Homo sapiens HIGD2A, HIG1 domain family member 2A, mitochondrial

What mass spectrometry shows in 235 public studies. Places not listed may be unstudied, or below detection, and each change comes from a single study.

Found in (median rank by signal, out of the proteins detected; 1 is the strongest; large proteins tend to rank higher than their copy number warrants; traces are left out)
- SK-BR-3 cells  rank 440 of 3200 (1 study)
- right ventricle myocardium  rank 550 of 2600 (1 study)
- blastocyst  rank 850 of 5800 (1 study)
- glioblastoma cells  rank 970 of 6900 (2 studies, 700 to 1200)
- left ventricle myocardium  rank 640 of 2700 (1 study)
- SCaBER cells  rank 1000 of 5400 (1 study)
- OV231 cells  rank 1200 of 7200 (1 study)
- bile duct  rank 980 of 4600 (1 study)
- MCF7-TR cells  rank 580 of 1300 (1 study)
- high-grade glioma  rank 1200 of 4600 (1 study)
- cardiac organoids  rank 1400 of 6600 (1 study)
- germinal vesicle oocytes  rank 1400 of 6000 (1 study)
- CuFi-5 cells  rank 1200 of 3700 (1 study)
- right atrial appendage  rank 1200 of 3900 (1 study)
- adrenal medulla  rank 970 of 2400 (1 study)
- PEO1 cells  rank 1600 of 6300 (1 study)
- Huh7 xenograft tumor (Homo sapiens with Mus musculus)  rank 1300 of 4400 (1 study)
- CD8+ CAR-T cells  rank 1600 of 6400 (1 study)
- heart  rank 1200 of 3200 (2 studies, 1000 to 1400)
- NCI-H2030 cells  rank 1600 of 5000 (1 study)
- left ventricle  rank 1600 of 5000 (3 studies, 1200 to 1800)
- OCI-AML2 cells  rank 1200 of 2700 (1 study)
- NCI-H660 cells  rank 2200 of 9500 (1 study)
- paraganglioma  rank 1400 of 3500 (1 study)
- LNCaP cells  rank 1900 of 6300 (3 studies, 1600 to 4200)
- intestinal epithelial cell monolayers  rank 1800 of 5500 (1 study)
- soleus muscle  rank 1800 of 5800 (1 study)
- skeletal muscle fibers  rank 1400 of 3200 (1 study)
- peripheral blood AML blasts  rank 1800 of 5500 (1 study)
- SU-DIPGXIII cells  rank 1300 of 2600 (1 study)
- SW1463 cells  rank 2300 of 8600 (1 study)
- patient-derived glioblastoma cells  rank 1600 of 4100 (1 study)
- 1411H cells  rank 1200 of 2100 (1 study)
- A1847 cells  rank 1700 of 4400 (1 study)
- primary hepatocytes  rank 1100 of 1600 (1 study)
- PSN1 cells  rank 2500 of 8900 (1 study)
- intracellular in epithelial cells (Pseudomonas aeruginosa with Homo sapiens)  rank 1800 of 4200 (1 study)
- temporal lobe  rank 1700 of 3800 (1 study)
- OVCAR-3 cells  rank 2400 of 7300 (1 study)
- HepaRG cells  rank 1300 of 2000 (1 study)
- HL-60 cells  rank 2200 of 5700 (1 study)
- peripheral blood leukemia cells  rank 2200 of 5600 (3 studies, 2200 to 2300)
- AML blasts  rank 2100 of 5000 (1 study)
- NB4 cells  rank 1900 of 3800 (1 study)
- brown adipocytes  rank 1700 of 3100 (1 study)
- AMO-1 cells  rank 2300 of 5300 (1 study)
- HCT116 cells  rank 2500 of 6100 (7 studies, 400 to 4300)
- SD-1 cells  rank 2400 of 5700 (1 study)
- cerebellum  rank 1900 of 3600 (2 studies, 1800 to 2000)
- Panc-1 cells  rank 2600 of 6600 (3 studies, 2200 to 3300)
- H460 cells  rank 1800 of 3000 (1 study)
- left atrium  rank 2400 of 5300 (1 study)
- 2-cell embryo  rank 2600 of 6100 (1 study)
- Ramos cells  rank 2300 of 4700 (2 studies, 1400 to 3200)
- MCF-7 cells  rank 2300 of 4600 (7 studies, 1300 to 3700)
- RD cells  rank 2400 of 5100 (1 study)
- WM-266-4 cells  rank 1700 of 2500 (1 study)
- 2102Ep cells  rank 1900 of 3200 (1 study)
- HEK293 cells  rank 2700 of 6500 (12 studies, middle half 1500 to 3900)
- colon mucosa  rank 1900 of 3100 (2 studies, 1700 to 2100)
- MIA PaCa-2 cells  rank 2800 of 6900 (2 studies, 2300 to 3300)
- MM1 cells  rank 2600 of 5900 (3 studies, 1500 to 3800)
- colorectal tumor  rank 2800 of 6600 (2 studies, 2000 to 3600)
- frontal cortex  rank 2000 of 3300 (1 study)
- LUHMES cells  rank 2400 of 4700 (2 studies, 1500 to 3300)
- right atrium  rank 2500 of 5200 (2 studies, 1900 to 3100)
- HepG2 cells  rank 2900 of 7000 (10 studies, middle half 2100 to 3100)
- thoracic aorta  rank 2900 of 6800 (1 study)
- adrenal gland  rank 2800 of 6300 (1 study)
- HUVEC-CS cells  rank 2700 of 5900 (1 study)
- THP-1 cells  rank 2800 of 6100 (3 studies, 780 to 3700)
- A549 cells (Homo sapiens with Human adenovirus C serotype 5)  rank 2700 of 5600 (1 study)
- OCI-AML3 cells  rank 2400 of 4500 (2 studies, 1100 to 3700)
- OV81.2 cells  rank 3000 of 7200 (1 study)
- ML-2 cells  rank 2700 of 5800 (1 study)
- enteroids  rank 2900 of 6300 (1 study)
- PC-3 cells  rank 3500 of 9000 (1 study)
- Kasumi-1 cells  rank 2500 of 4500 (2 studies, 1200 to 3800)
- PeTa cells  rank 2200 of 3700 (1 study)
- HMEC-1 cells  rank 2100 of 3300 (1 study)
- foreskin fibroblasts  rank 2000 of 3000 (1 study)
- skeletal muscle myotubes  rank 2100 of 3300 (1 study)
- adipocytes  rank 2100 of 3000 (1 study)
- MV4-11 cells  rank 2700 of 5200 (4 studies, 580 to 6000)
- heart left ventricle  rank 3200 of 6800 (2 studies, 820 to 5500)
- DKFZ-BT66 cells  rank 2900 of 5700 (1 study)
- MNT-1 cells  rank 2300 of 3600 (1 study)
- bone marrow mesenchymal stromal cells  rank 3000 of 5800 (1 study)
- DLD-1 cells  rank 3400 of 7800 (2 studies, 2500 to 4300)
- A549-ACE2 cells  rank 2800 of 5100 (1 study)
- macrophages  rank 2400 of 3900 (1 study)
- T-REx-293 cells  rank 2800 of 5200 (1 study)
- A549-ACE2 cells (Homo sapiens with Severe acute respiratory syndrome coronavirus 2)  rank 2800 of 5200 (1 study)
- HSC-6 cells  rank 2200 of 3200 (1 study)
- occipital cortex  rank 2400 of 3800 (1 study)
- HEK293 Flp-In cells  rank 3600 of 8400 (1 study)
- hepatocytes  rank 2500 of 4100 (2 studies, 1800 to 3300)
- hESC-derived organoids  rank 3400 of 7200 (1 study)
- K562 cells  rank 3000 of 5700 (4 studies, 2200 to 4600)
- synovial fibroblasts  rank 3100 of 6000 (1 study)
- BeWo b30 cells  rank 2500 of 4000 (1 study)
- coronary artery endothelial cells  rank 2800 of 4800 (1 study)
- iPS cells  rank 2300 of 3400 (3 studies, 2200 to 2500)
- SaOS-2 cells  rank 3400 of 7000 (1 study)
- keratinocytes  rank 2600 of 4100 (2 studies, 2600 to 2700)
- iPSC-derived cardiomyocytes  rank 3300 of 6400 (4 studies, 680 to 5900)
- colorectal cancer organoids  rank 3300 of 6400 (1 study)
- Huh7 cells  rank 3700 of 8200 (3 studies, 2500 to 5100)
- MEG-01 cells  rank 3500 of 7400 (1 study)
- myocardium  rank 3200 of 6000 (1 study)
- HEK293T cells  rank 3300 of 6300 (11 studies, middle half 2800 to 4400)
- MKL-1 cells (Homo sapiens with Merkel cell polyomavirus)  rank 2600 of 3900 (1 study)
- DU145 cells  rank 3300 of 6000 (1 study)
- induced pluripotent stem cells  rank 3300 of 6200 (4 studies, 1600 to 5300)
- CD34+ bone marrow cells  rank 2700 of 4100 (1 study)
- WaGa cells (Homo sapiens with Merkel cell polyomavirus)  rank 2700 of 4000 (1 study)
- DKFZ-BT40 cells  rank 3300 of 5600 (1 study)
- iPSC-derived myoblasts  rank 3300 of 5700 (1 study)
- LGG275 astrocytoma cells  rank 3200 of 5300 (1 study)
- iPSC-derived neurons  rank 3800 of 7400 (2 studies, 2000 to 5600)
- HBEC3-KT cells  rank 3000 of 4600 (1 study)
- U2OS cells  rank 3100 of 5000 (3 studies, 1100 to 5400)
- SW480 cells  rank 4000 of 7900 (3 studies, 2300 to 4600)
- RH36 cells  rank 3000 of 4300 (1 study)
- liver  rank 3200 of 4900 (5 studies, 870 to 3700)
- kidney cortex  rank 3600 of 6200 (1 study)
- KG-1a cells  rank 3600 of 6000 (1 study)
- SUM159PT cells  rank 3400 of 5300 (1 study)
- TT cells  rank 4200 of 8100 (1 study)
- PL-21 cells  rank 3600 of 5700 (1 study)
- PLB-985 cells  rank 3600 of 5900 (1 study)
- ME-1 cells  rank 3600 of 5800 (1 study)
- iPSC-derived cardiac cells  rank 3900 of 6800 (1 study)
- SU.86.86 cells  rank 4300 of 7900 (1 study)
- SKM-1 cells  rank 3700 of 6000 (1 study)
- sperm  rank 3600 of 5300 (2 studies, 1300 to 5900)
- OCI-AML5 cells  rank 3800 of 5900 (1 study)
- brain  rank 3500 of 5100 (1 study)
- SKOV3-IP1 cells  rank 3900 of 6300 (1 study)
- pancreatic cancer cells  rank 3900 of 6300 (1 study)
- brain microvascular endothelial cells  rank 3600 of 5300 (1 study)
- cultured cancer cells  rank 4500 of 8300 (1 study)
- leukemic stem/progenitor cells  rank 4400 of 7800 (1 study)
- MM6 cells  rank 3900 of 5900 (1 study)
- HMC3 cells  rank 4500 of 8100 (2 studies, 4400 to 4600)
- U-937 cells  rank 3900 of 5800 (3 studies, 790 to 4100)
- EOL-1 cells  rank 3900 of 5900 (1 study)
- SIG-M5 cells  rank 3900 of 5800 (1 study)
- ovarian tumor  rank 4400 of 7300 (3 studies, 4000 to 5000)
- MelJuSo cells  rank 4200 of 6700 (1 study)
- RS4;11 cells  rank 3900 of 5800 (1 study)
- pluripotent stem cells  rank 3800 of 5600 (1 study)
- KYSE-270 cells  rank 4700 of 8300 (1 study)
- MOLM-13 cells  rank 4500 of 7600 (2 studies, 3700 to 5300)
- QBI-293 cells  rank 4400 of 7000 (1 study)
- HEL92.1.7 cells  rank 4000 of 5800 (1 study)
- U1 cells (Homo sapiens with Human immunodeficiency virus 1)  rank 4300 of 6400 (1 study)
- IMR-90 cells  rank 5100 of 8800 (1 study)
- SW620 cells  rank 5000 of 7900 (1 study)
- OECM-1 cells  rank 4600 of 6700 (1 study)
- KM12 cells  rank 4700 of 6700 (1 study)
- LS1034 cells  rank 5200 of 7900 (1 study)
- SK-MEL-28 cells  rank 7600 of 11000 (1 study)

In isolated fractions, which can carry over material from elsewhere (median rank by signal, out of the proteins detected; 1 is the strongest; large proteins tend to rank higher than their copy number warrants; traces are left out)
- HEK293T cells, mitochondria  rank 160 of 2800 (3 studies, 120 to 400)
- SK-N-BE(2)-C cells, plasma membrane  rank 410 of 4900 (1 study)
- HL-60 cells, SMA-resistant membranes  rank 220 of 1400 (1 study)
- SK-N-AS cells, plasma membrane  rank 420 of 4400 (1 study)
- K562 cells, mitochondria insoluble fraction  rank 340 of 2700 (1 study)
- K562 cells, SMA-resistant membranes  rank 190 of 710 (1 study)
- Jurkat cells, SMA-resistant membranes  rank 280 of 1500 (1 study)
- U2OS cells, mitochondria-enriched membranes  rank 450 of 3900 (1 study)
- Kelly cells, plasma membrane  rank 430 of 3400 (1 study)
- HCT116 cells, mitochondria  rank 410 of 2700 (1 study)
- K562 cells, mitochondria  rank 450 of 3100 (1 study)
- pancreatic cancer cell lines, nucleus  rank 430 of 2800 (1 study)
- NLF cells, plasma membrane  rank 560 of 4300 (1 study)
- HEK293 cells, mitochondria  rank 730 of 4200 (1 study)
- NCCIT cells, membranes  rank 660 of 3400 (1 study)
- K562 cells, mitochondria soluble fraction  rank 580 of 2200 (1 study)
- neuroblastoma xenograft, plasma membrane  rank 810 of 4200 (1 study)
- SH-SY5Y cells, plasma membrane  rank 850 of 4600 (1 study)
- NB-EBC1 cells, plasma membrane  rank 970 of 5000 (1 study)
- U2OS cells, mitochondrial membranes  rank 850 of 3600 (1 study)
- umbilical vein endothelial cells, mitochondria  rank 800 of 2900 (1 study)
- IMR-5 cells, plasma membrane  rank 1000 of 4500 (1 study)
- MDA-MB-231 cells, membranes  rank 1000 of 4300 (1 study)
- NBL-S cells, plasma membrane  rank 1100 of 4800 (1 study)
- induced pluripotent stem cells, mitochondria-enriched membranes  rank 910 of 3300 (1 study)
- MDA-MB-231 cells, nucleus  rank 1100 of 4600 (1 study)
- HEK293F cells, microsomes  rank 1100 of 3500 (1 study)

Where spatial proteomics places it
- mitochondrion  Flp-In 293 cells, HEK293 cells
- mitochondrial membrane  HCC827 cells, MCF7 cells, U251 cells

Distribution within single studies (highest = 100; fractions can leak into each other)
- HL-60 cells 100, SD-1 cells 83, ML-2 cells 66, MV4-11 cells 39, down to NB4 cells 15
- HepG2 cells 100, PLC/PRF/5 cells 89, HuH-1 cells 86, HLE cells 77, down to SNU-387 cells 27
- HepG2 cells 100, PLC/PRF/5 cells 89, HuH-1 cells 87, HLE cells 77, down to PH5CM-LTb1 cells 13

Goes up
- human 22Rv1 prostate cancer cells | PeS-9 (4 µM, 4 h) vs DMSO vehicle | 1.9× (n=3)
- human 22Rv1 prostate cancer cells | PeS-9 (4 µM, 48 h) vs DMSO vehicle | quantified only in PeS-9 48 h (n=3)
- human A375 melanoma cells | riboflavin-deficient vs 1 µM riboflavin medium, 144 h | 1.5× (n=5)
- human A549 cells | NS1 G184R vs NS1 G184 virus (dsRNA-binding mutant, F103/M106 background) | 1.8× (n=6)
- surgically resected breast tissue from patients with triple-negative breast cancer | triple-negative breast tumor vs matched adjacent non-tumor tissue | 2.5× (n=9)
- human HEK293 cells | MFN2-FLAG re-expression vs MFN2 knockout | 1.8× (n=5)
- human HEK293T cells | CerS6-Flag lacking DxRSDxE motif (Δ338-344) transfection vs empty vector | 4.1× (n=4)
- human HEK293T cells | chronic heat stress 39 °C for 1 day vs 37 °C, wild type | 1.8× (n=3)
- human HEK293T cells | chronic heat stress 39 °C for 4 days vs 37 °C, wild type | 1.9× (n=3)
- 3D spheroids of primary human hepatocytes | serum-free substitute vs fetal bovine serum at seeding, 2 weeks culture | 2.5× (n=4)
- human HepG2 hepatoma cells | acetaminophen vs DMSO vehicle | 1.6× (n=3)
- human HMC3 microglia cells | PLD3 knockout vs wild type | 1.7× (n=3)
- human HT-1080 fibrosarcoma cells | RSL3 vs vehicle (DMSO) | 1.4× (n=3)
- total lysate of human IMR90 lung fibroblasts | replicative senescent vs proliferative | 1.6× (n=4)
- human KOLF2.1J iPSCs differentiated into neurons in culture | day 21 of neuronal differentiation vs undifferentiated iPSCs | 1.8× (n=5)
- human MIA PaCa-2 pancreatic cancer cells | hydroxychloroquine vs water control | quantified only in HCQ (n=3)
- PMA-differentiated human THP-1 macrophages | M2-like polarization (IL-4 + IL-13) vs M0 macrophages | 3.3× (n=3)

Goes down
- human A1847 ovarian cancer cells | dBET6-resistant vs parental | 2.2× (n=4)
- human A549 cells | PR8 wild-type influenza A virus infection vs mock | 1.7× (n=6)
- human A549 cells | PR8 virus with NS1 F103/M106 infection vs mock | 2.1× (n=6)
- primary human coronary artery endothelial cells cultured for 7 days | 1% O2 vs 20% O2 for 7 days | 1.6× (n=5)
- human HEK293 cells | BI03058451 (1 µM, 24 h) vs DMSO | 1.4× (n=3)
- human HEK293 cells | cycloheximide (100 µg/ml, 24 h) vs DMSO | 1.4× (n=3)
- human HEK293 cells | CC-885 (1 µM, 24 h) vs DMSO | 1.4× (n=3)
- human HEK293 cells | MFN2 knockout vs wild type | 2.1× (n=5)
- human HEK293T cells | ATP5PD knockout vs wild type | 2× (n=3)
- CD34-positive hematopoietic stem cells from mobilized peripheral blood of healthy donors, expanded in vitro | 14 days on 3D PDMS scaffolds vs day 0 | 2.5× (n=4)
- human HMC3 microglial cells | narciclasine (24 h) vs DMSO | 2.8× (n=3)
- human HMC3 microglial cells | Torin2 (24 h) vs DMSO | 2× (n=3)
- human Huh7.5 hepatoma cells transduced with lentivirus | dengue virus 2 infection vs mock, in empty-vector control cells | 2.6× (n=5)
- human induced pluripotent stem cells differentiated into keratinocytes in culture | day 17 of differentiation vs day 0 | 1.6× (n=5)
- human K562 cells stably transduced with a lentiviral vector | LIN28A overexpression vs empty vector | 1.4× (n=3)
- human MCF7 breast cancer cells | long-term estrogen-deprived (LTED) vs parental, both serum-starved and unstimulated | 1.8× (n=3)
- human MCF7 breast cancer cells | long-term estrogen deprivation vs parental regular medium | 1.5× (n=3)
- human MOLM-14 acute myeloid leukemia cells | crenolanib plus HPI-1 combination vs DMSO control | 1.4× (n=3)
- formalin-fixed paraffin-embedded pancreas tissue from people | pancreatoblastoma vs acinar cell carcinoma | quantified only in acinar carcinoma (n=10)
- in vitro differentiated human SGBS adipocytes | 10 µM TBBPS vs DMSO (4 days) | 5.3× (n=4)
- patient-derived SU-DIPGXIII diffuse midline glioma cells | FB23-2 (8 µM, 24 h) vs DMSO | quantified only in DMSO control (n=3)
- human U1 promonocytic cells latently infected with HIV-1 | DON vs untreated | 1.3× (n=3)
- human U1 promonocytic cells latently infected with HIV-1 | DON plus prostratin vs untreated | 1.4× (n=3)

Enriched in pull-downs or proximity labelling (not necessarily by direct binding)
- Af1521 macrodomain pull-downs from human HEK293T cells expressing YFP-PARP14 vs empty control-bead pull-downs from human HEK293T cells expressing YFP-PARP14 | Af1521 beads vs empty beads, with wild-type PARP14 expressed | 6.4× (n=5, technical repeats)
- Af1521 macrodomain pull-downs from human HEK293T cells expressing YFP-PARP14 vs empty control-bead pull-downs from human HEK293T cells expressing YFP-PARP14 | Af1521 beads vs empty beads, with macrodomain 1 mutant PARP14 expressed | 3.8× (n=5, technical repeats)

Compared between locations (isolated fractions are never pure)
- Homo sapiens HEK293F cells | nuclear fraction vs cytoplasmic fraction | 2.5× higher (n=4)
- Homo sapiens | HepG2 cells vs PH5CH hepatocytes | 2× higher (n=3)

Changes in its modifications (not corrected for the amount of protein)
- S25 phosphorylation (Q9BW72): human PANC-1 pancreatic carcinoma cells | vvDD-IL2 vaccinia virus infection vs mock | 1.6× higher (n=4)